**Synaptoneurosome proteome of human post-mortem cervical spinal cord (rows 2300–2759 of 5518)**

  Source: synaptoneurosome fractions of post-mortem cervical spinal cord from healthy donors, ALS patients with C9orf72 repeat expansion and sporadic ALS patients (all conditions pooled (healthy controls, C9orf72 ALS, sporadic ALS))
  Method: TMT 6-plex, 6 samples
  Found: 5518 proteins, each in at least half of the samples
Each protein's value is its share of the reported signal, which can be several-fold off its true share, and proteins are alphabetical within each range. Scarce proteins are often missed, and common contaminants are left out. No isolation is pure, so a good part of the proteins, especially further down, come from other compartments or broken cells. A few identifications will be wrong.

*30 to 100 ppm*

| Gene name | Annotated in |
| --- | --- |
| ABCB9 | lysosome |
| ABCF1 | cytoplasm and nucleus |
| ABHD17B | cell membrane and recycling endosome membrane |
| ACAD8 | mitochondrion |
| ACOT8 | peroxisome |
| ADCY5 | cell membrane and cell projection |
| ADPRS | nucleus and cytoplasm |
| AGFG1 | nucleus and cytoplasmic vesicle |
| AGPAT5 | endoplasmic reticulum and nucleus |
| AGRN | secreted and extracellular space |
| AIDA |  |
| AK5 | cytoplasm |
| AKR7A3 | cytoplasm |
| ALDH1B1 | mitochondrion |
| ALG1 | endoplasmic reticulum |
| ALG2 | endoplasmic reticulum |
| AMER2 | cell membrane |
| AMT | mitochondrion |
| ANKRD29 |  |
| AP3B1 | cytoplasmic vesicle and clathrin-coated vesicle membrane |
| AP3M2 | Golgi and cytoplasmic vesicle membrane |
| APOA4 | secreted |
| APOC1 | secreted |
| ARFGAP2 | cytoplasm and Golgi |
| ARFGEF1 | cytoplasm and perinuclear region |
| ARHGAP17 | membrane and cytoplasm |
| ARHGAP26 | endosome membrane and cytoplasm |
| ARHGAP44 | cell projection and dendritic spine |
| ARHGEF10 |  |
| ARHGEF10L | cytoplasm |
| ARHGEF12 | cytoplasm and membrane |
| ARHGEF37 |  |
| ARHGEF6 | cell projection and lamellipodium |
| ARIH1 | cytoplasm and nucleus |
| ARMCX3 | mitochondrion and cytoplasm |
| ART3 | cell membrane |
| ASAP1 | cytoplasm and membrane |
| ATG3 | cytoplasm |
| ATP13A1 | endoplasmic reticulum |
| ATP6AP1 | endoplasmic reticulum and cytoplasmic vesicle |
| ATP6V1F | cytoplasmic vesicle and secretory vesicle |
| BAIAP2 | cytoplasm and membrane |
| BBS9 | cytoplasm and cytoskeleton |
| BRAF | nucleus and cytoplasm |
| BRCC3 | nucleus and cytoplasm |
| BRSK1 | cytoplasm and nucleus |
| BRSK2 | cytoplasm and cytoskeleton |
| CA14 | membrane |
| CACNA2D3 | membrane |
| CAMK4 | cytoplasm and nucleus |
| CAND2 | nucleus |
| CARM1 | nucleus and cytoplasm |
| CAVIN1 | membrane and caveola |
| CBS | cytoplasm and nucleus |
| CCDC127 |  |
| CCDC92 | cytoplasm and cytoskeleton |
| CCZ1/CCZ1B | lysosome |
| CD151 | cell membrane |
| CD99L2 | cell membrane and cell junction |
| CDH13 | cell membrane and cytoplasm |
| CEND1 | membrane |
| CERS1 | endoplasmic reticulum |
| CES1 | endoplasmic reticulum and cytoplasm |
| CHMP1A | cytoplasm and endosome membrane |
| CHMP1B | cytoplasm and cytosol |
| CIAPIN1 | cytoplasm and nucleus |
| CIRBP | nucleus and nucleoplasm |
| CIT | cytoplasm |
| CLCN3 | early endosome membrane and late endosome membrane |
| CLIP3 | cell membrane and cytoplasm |
| CLPX | mitochondrion |
| CNOT1 | cytoplasm and p-body |
| COA3 | mitochondrion |
| COL6A3 | secreted and extracellular space |
| COMMD8 | cytoplasm and nucleus |
| COQ10B | mitochondrion |
| COQ6 | mitochondrion and Golgi |
| COQ8A | mitochondrion |
| COQ9 | mitochondrion |
| COX15 | mitochondrion |
| CPNE8 |  |
| CRTAC1 | secreted and extracellular space |
| CSNK1A1 | cytoplasm and cytoskeleton |
| CSNK1D | cytoplasm and nucleus |
| CTPS1 | cytoplasm and cytosol |
| CUL4B | cytoplasm and nucleus |
| CUTA |  |
| CYB5B | mitochondrion |
| CYB5R2 |  |
| CYBC1 | endoplasmic reticulum |
| DAP3 | mitochondrion |
| DDR1 | cell membrane and secreted |
| DDX17 | nucleus and nucleolus |
| DEK | nucleus |
| DENR | cytoplasm |
| DES | cytoplasm and myofibril |
| DGKB | postsynaptic cell membrane and cell membrane |
| DHCR7 | endoplasmic reticulum |
| DHODH | mitochondrion |
| DHRS4 | peroxisome and nucleus |
| DHX15 | nucleus and nucleolus |
| DHX9 | nucleus and nucleoplasm |
| DIAPH1 | cell membrane and cell projection |
| DLGAP4 | membrane |
| DNAJB11 | endoplasmic reticulum |
| DNAJB6 | cytoplasm and perinuclear region |
| DPP10 | cell membrane |
| DPY19L1 | endoplasmic reticulum |
| DRG2 | nucleus and cytoplasm |
| EEF1E1 | cytoplasm and cytosol |
| EFHD1 | mitochondrion |
| EFR3B | cell membrane and cytoplasm |
| EFTUD2 | nucleus |
| EIF1/EIF1B | cytoplasm |
| EIF2B1 | cytoplasm and cytosol |
| EIF2S2 | cytoplasm and cytosol |
| EIF3D | cytoplasm |
| EIPR1 | Golgi |
| EMC3 | endoplasmic reticulum |
| EMC7 | endoplasmic reticulum |
| EMD | nucleus |
| EML3 | cytoplasm and cytoskeleton |
| ENPP2 | secreted |
| EPB41L5 | cytoplasm and cell junction |
| EPM2A | cytoplasm and endoplasmic reticulum |
| EPPK1 | cytoplasm and cytoskeleton |
| ERC1 | cytoplasm and cytoskeleton |
| ERLEC1 | endoplasmic reticulum |
| ERO1A | endoplasmic reticulum and Golgi |
| ETHE1 | cytoplasm and nucleus |
| EVI2A | membrane |
| FABP7 | cytoplasm |
| FAM107B |  |
| FAM114A2 |  |
| FAM120A | cytoplasm and cell membrane |
| FAM171B | cytoplasmic granule and membrane |
| FAM234A | membrane |
| FAM98B | nucleus and cytoplasm |
| FIBP | nucleus and endomembrane system |
| FIS1 | mitochondrion and peroxisome |
| FNTB |  |
| FSD1 | cytoplasm and cytoskeleton |
| FXR2 | cytoplasm and cytoplasmic ribonucleoprotein granule |
| FXYD6 | cell membrane |
| GAK | cytoplasm and perinuclear region |
| GBF1 | Golgi and endoplasmic reticulum |
| GCDH | mitochondrion |
| GCSH | mitochondrion |
| GGPS1 | cytoplasm and perinuclear region |
| GGT7 | membrane |
| GMDS |  |
| GMPPA | cytoplasm |
| GMPS | cytoplasm and cytosol |
| GNB4 |  |
| GNPAT | peroxisome |
| GPAA1 | endoplasmic reticulum |
| GPR37 | cell projection and dendrite |
| GSK3B | cytoplasm and nucleus |
| GSTM5 | cytoplasm |
| GSTT2B/GSTT2 | cytoplasm and cytosol |
| GUCY1B1 | cytoplasm |
| GUK1 | photoreceptor inner segment and cytoplasm |
| H1-10 | nucleus and chromosome |
| HAPLN4 | secreted and extracellular space |
| HDGF | nucleus and cytoplasm |
| HDHD3 |  |
| HEBP2 | cytoplasm and mitochondrion |
| HERC1 | membrane and cytoplasm |
| HEXB | lysosome and cytoplasmic vesicle |
| HHATL | endoplasmic reticulum |
| HLA-DRB1 | cell membrane and endoplasmic reticulum |
| HMBS | cytoplasm and cytosol |
| HMGCS1 | cytoplasm |
| HNRNPA3 | nucleus |
| HNRNPM | nucleus and nucleolus |
| HNRNPUL2 | nucleus |
| HOOK3 | cytoplasm and cytoskeleton |
| HSD17B8 | mitochondrion |
| IDI1 | peroxisome |
| IFIT2 | cytoplasm and endoplasmic reticulum |
| IFIT5 | cell projection and ruffle membrane |
| IFT27 | cell projection and cilium |
| IGBP1 | cytoplasm |
| IGHG2 | secreted and cell membrane |
| INPP5A | cell membrane and cell projection |
| INSR | cell membrane and late endosome |
| IRGQ | lysosome and cytoplasmic vesicle |
| ISYNA1 | cytoplasm |
| ITGB2 | cell membrane and membrane raft |
| ITGB5 | cell membrane |
| ITIH4 | secreted |
| JPT2 | cytoplasm and nucleus |
| KCNJ10 | membrane and basolateral cell membrane |
| KIAA0513 | cytoplasm |
| KIF3B | cytoplasm and cytoskeleton |
| KIFAP3 |  |
| L2HGDH | mitochondrion |
| L3HYPDH |  |
| LACTB | mitochondrion |
| LARP1 | cytoplasm and cytoplasmic granule |
| LIMK1 | cytoplasm and nucleus |
| LMAN1 | endoplasmic reticulum and Golgi |
| LNPEP | cell membrane and secreted |
| LNPK | endoplasmic reticulum |
| LRG1 | secreted |
| LRRC4B | membrane and presynaptic cell membrane |
| LYN | cell membrane and nucleus |
| LZTFL1 | cytoplasm |
| MACROH2A2 | nucleus and chromosome |
| MADD | cell membrane and cytoplasm |
| MAGI2 | cytoplasm and late endosome |
| MAPK10 | cytoplasm and membrane |
| MARK1 | cell membrane and cytoplasm |
| MBOAT2 | endoplasmic reticulum |
| MCUR1 | mitochondrion |
| MEAK7 | membrane and cytoplasm |
| MESD | endoplasmic reticulum |
| METAP1 | cytoplasm |
| METTL13 | cytoplasm and nucleus |
| MFN1 | mitochondrion and cytoplasm |
| MINK1 | cytoplasm and postsynaptic density |
| MMAB | mitochondrion |
| MOGS | endoplasmic reticulum |
| MRI1 | nucleus and cytoplasm |
| MRPL15 | mitochondrion |
| MRPL39 | mitochondrion |
| MRPS16 | mitochondrion |
| MRPS17 | mitochondrion |
| MRPS22 | mitochondrion |
| MRPS27 | cytoplasm and mitochondrion |
| MRPS7 | mitochondrion |
| MTARC1 | mitochondrion and membrane |
| MTDH | endoplasmic reticulum and nucleus |
| MTMR1 | cell membrane and cytoplasm |
| MTMR6 | cytoplasm and endoplasmic reticulum |
| MTR | cytoplasm |
| MTX3 | mitochondrion |
| MVB12B | endosome and late endosome membrane |
| MYH7 | cytoplasm and myofibril |
| MYL6B |  |
| NACA | cytoplasm and nucleus |
| NACAD | cytoplasm and nucleus |
| NAP1L5 | nucleus |
| NCKAP1L | cell membrane and cytoplasm |
| NCLN | endoplasmic reticulum |
| NCOA7 | nucleus |
| NDUFA3 | mitochondrion |
| NDUFAF4 | mitochondrion and membrane |
| NDUFB1 | mitochondrion |
| NDUFB7 | mitochondrion |
| NDUFB8 | mitochondrion |
| NECTIN2 | cell membrane |
| NEDD4L | cytoplasm and Golgi |
| NEDD8 | nucleus |
| NEK9 | cytoplasm and nucleus |
| NEO1 | cell membrane |
| NF2 | cell projection and filopodium membrane |
| NHLRC2 | cytoplasm and cytosol |
| NIBAN1 | cytoplasm and membrane |
| NME3 | mitochondrion and cytoplasm |
| NMT1 | cytoplasm and cytosol |
| NONO | nucleus and nucleolus |
| NOS1 | cell membrane and sarcolemma |
| NPC1 | late endosome membrane and lysosome |
| NPC2 | secreted and endoplasmic reticulum |
| NPEPL1 |  |
| NSFL1C | nucleus and Golgi |
| NT5DC3 |  |
| NUDT3 | cytoplasm and nucleus |
| NUMA1 | nucleus and nucleoplasm |
| NUP93 | nucleus and nuclear pore complex |
| OPALIN | cell membrane |
| OPHN1 | postsynapse and presynapse |
| OSBPL8 | endoplasmic reticulum and nucleus |
| P4HA1 | endoplasmic reticulum |
| PACS1 | Golgi |
| PACS2 | endoplasmic reticulum and mitochondrion |
| PAFAH1B2 | cytoplasm |
| PALS1 | Golgi and cell membrane |
| PARP4 | cytoplasm and nucleus |
| PBLD |  |
| PDLIM4 | cytoplasm and cytoskeleton |
| PDP1 | mitochondrion |
| PDZD8 | endoplasmic reticulum |
| PELO | cytoplasm |
| PENK | cytoplasmic vesicle and secretory vesicle |
| PGM2 | cytoplasm and cytosol |
| PGRMC2 | membrane and nucleus |
| PHYHD1 |  |
| PICALM | cell membrane and membrane |
| PIGT | endoplasmic reticulum |
| PIK3C2A | cell membrane and cytoplasmic vesicle |
| PIP5K1C | cell membrane and endomembrane system |
| PLA2G6 | cytoplasm and cell membrane |
| PLXNB3 | cell membrane |
| PNPLA8 | endoplasmic reticulum and mitochondrion |
| PPFIA1 | cytoplasm and cell cortex |
| PPFIA2 | cytoplasm and cell surface |
| PPM1B | cytoplasm and cytosol |
| PPM1F |  |
| PPP1R21 | early endosome |
| PPP1R9B | cytoplasm and cytoskeleton |
| PPP6R2 | cytoplasm |
| PPP6R3 | cytoplasm and nucleus |
| PREB | endoplasmic reticulum and nucleus |
| PRKAG2 |  |
| PRKG1 | cytoplasm |
| PRPF8 | nucleus |
| PSMB4 | cytoplasm and nucleus |
| PSMD9 |  |
| PSME2 |  |
| PSMF1 | cytoplasm and endoplasmic reticulum |
| PTGR3 | peroxisome |
| PTPN1 | endoplasmic reticulum |
| PTPRN2 | cytoplasmic vesicle and secretory vesicle membrane |
| PUDP |  |
| RAB12 | recycling endosome membrane and lysosome |
| RAB2B | cell membrane and endoplasmic reticulum |
| RAB34 | cytoplasm and Golgi |
| RAB5B | cell membrane and early endosome membrane |
| RAB8B | cell membrane and cytoplasmic vesicle |
| RABL3 |  |
| RABL6 | cytoplasm and nucleus |
| RAI14 | cytoplasm and cytoskeleton |
| RALGAPA1 | cytoplasm and nucleus |
| RALGAPB |  |
| RAMP1 | cell membrane |
| RANBP6 | cytoplasm and nucleus |
| RAP1GAP | Golgi |
| RAP2B | recycling endosome membrane |
| RBMX/RBMXL2 | nucleus |
| RDH13 | mitochondrion |
| RGS7 | cytoplasm and cytosol |
| RHOT2 | mitochondrion |
| RICTOR | cell membrane and endoplasmic reticulum |
| RMDN1 | cytoplasm and cytoskeleton |
| RNF123 | cytoplasm |
| ROGDI | nucleus and presynapse |
| RPA1 | nucleus and pml body |
| RPE |  |
| RPL22 | cytoplasm |
| RPL36A/RPL36AL | cytoplasm |
| RPL38 | cytoplasm |
| RPS16 | cytoplasm and nucleus |
| RPS5 | cytoplasm and nucleus |
| RPS6KA2 | nucleus and cytoplasm |
| RPS7 | cytoplasm and cytoskeleton |
| RPTOR | lysosome and cytoplasm |
| RTKN |  |
| RTN4IP1 | mitochondrion |
| RYR2 | sarcoplasmic reticulum membrane |
| SCYL1 | cytoplasm and cytoskeleton |
| SEC11C | endoplasmic reticulum |
| SEC23B | cytoplasmic vesicle and copii-coated vesicle membrane |
| SEC24B | cytoplasmic vesicle and copii-coated vesicle membrane |
| SEC63 | endoplasmic reticulum |
| SERINC3 | cell membrane and Golgi |
| SETD7 | nucleus and chromosome |
| SFPQ | nucleus and cytoplasm |
| SGCD | cell membrane and sarcolemma |
| SGK2 | cytoplasm and nucleus |
| SGSM1 | Golgi and cytoplasmic vesicle membrane |
| SHMT1 | cytoplasm |
| SIRT3 | mitochondrion |
| SLC24A2 | cell membrane |
| SLC25A24 | mitochondrion |
| SLC2A13 | cell membrane |
| SLC2A5 | apical cell membrane and cell membrane |
| SLC6A11 | cell membrane |
| SLC8A2 | cell membrane and basolateral cell membrane |
| SMC3 | nucleus and chromosome |
| SMIM12 | membrane |
| SMYD3 | cytoplasm and nucleus |
| SMYD5 | cytoplasm |
| SNPH | membrane and synapse |
| SNRNP200 | nucleus |
| SNRPN/SNRPB | nucleus |
| SNX17 | cytoplasm and early endosome |
| SNX8 | early endosome membrane |
| SORCS2 | cell membrane and cell projection |
| SPG7 | mitochondrion |
| SPOCK2 | secreted and extracellular space |
| SPRYD4 |  |
| SPTLC1 | endoplasmic reticulum |
| SPTLC2 | endoplasmic reticulum |
| SRP54 | nucleus and cytoplasm |
| SRP9 | cytoplasm |
| SRSF1 | cytoplasm and nucleus |
| SRSF2/SRSF8 | nucleus and nucleoplasm |
| SRSF3 | nucleus and cytoplasm |
| STAT5B | cytoplasm and nucleus |
| STK24/STK26 | cytoplasm and nucleus |
| STK38L | cytoplasm and cytoskeleton |
| STRN | cytoplasm and membrane |
| STT3B | endoplasmic reticulum |
| STXBP5L | cytoplasm and cell membrane |
| SUN2 | nucleus and endosome membrane |
| SV2C | cytoplasmic vesicle and secretory vesicle |
| SYNJ2BP | mitochondrion |
| SYP | cytoplasmic vesicle and secretory vesicle |
| SYT7 | cell membrane and presynaptic cell membrane |
| TAP1 | endoplasmic reticulum |
| TAP2 | endoplasmic reticulum |
| TARDBP | nucleus and cytoplasm |
| TCEAL3/TCEAL6/TCEAL5 | nucleus |
| TCERG1 | nucleus |
| TENM4 | cell membrane and cell projection |
| TFG | endoplasmic reticulum |
| TIMM23 | mitochondrion |
| TIMM50 | mitochondrion and nucleus |
| TK2 | mitochondrion |
| TM9SF3 | membrane |
| TMCC3 | endoplasmic reticulum |
| TMED4 | endoplasmic reticulum |
| TMEM11 | mitochondrion |
| TMEM126A | mitochondrion |
| TMEM222 | membrane and cell projection |
| TNS3 | cell junction and focal adhesion |
| TOM1 | cytoplasm and endosome membrane |
| TOMM20 | mitochondrion |
| TOR1A | endoplasmic reticulum and nucleus |
| TP53I3 |  |
| TPD52L2 |  |
| TRAPPC10 | Golgi |
| TRAPPC4 | postsynaptic cell membrane and Golgi |
| TRIM3 | cytoplasm and early endosome |
| TRIO | cytoplasm and cell projection |
| TRIP6 | cytoplasm and cytoskeleton |
| TRNT1 | mitochondrion and cytoplasm |
| TRPV2 | cell membrane and cytoplasm |
| TSC2 | lysosome and cytoplasm |
| TTR | secreted and cytoplasm |
| TUBA4A | cytoplasm and cytoskeleton |
| TUBGCP3 | cytoplasm and cytoskeleton |
| TXNDC12 | endoplasmic reticulum |
| UBA5 | cytoplasm and nucleus |
| UBE2D3/UBE2D2 | cell membrane and endosome membrane |
| UBE3A | cytoplasm and nucleus |
| UBLCP1 | nucleus |
| UBR1 | cytoplasm and cytosol |
| UCHL3 | cytoplasm |
| UEVLD |  |
| UNC13A | cytoplasm and cell membrane |
| USP4 | cytoplasm and nucleus |
| USP46 | cytoplasm |
| USP8 | cytoplasm and nucleus |
| VAMP1 | cytoplasmic vesicle and secretory vesicle |
| VANGL2 | cell membrane |
| VPS25 | cytoplasm and endosome membrane |
| VPS28 | cell membrane and late endosome membrane |
| WASF2 | cytoplasm and cytoskeleton |
| WASH2P/WASH3P/WASHC1/… | early endosome membrane and recycling endosome membrane |
| WDR91 | early endosome membrane and late endosome membrane |
| WNK2 | cytoplasm and cell membrane |
| WWC1 | cytoplasm and perinuclear region |
| WWOX | cytoplasm and nucleus |
| XPO4 | cytoplasm and nucleus |
| YBX1/YBX2/YBX3 | cytoplasm and nucleus |
| ZW10 | cytoplasm and endoplasmic reticulum |
| ZZEF1 |  |